## A0A0R0H141 (Nascent polypeptide-associated complex subunit beta) in Glycine max

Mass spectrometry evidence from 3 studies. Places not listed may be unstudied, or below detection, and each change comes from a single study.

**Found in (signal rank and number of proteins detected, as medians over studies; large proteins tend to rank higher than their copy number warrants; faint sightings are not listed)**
• seed  rank 130 of 3500 (1 study)
• alternative protein food  rank 260 of 4300 (1 study)
• leaf  rank 1400 of 7200 (1 study)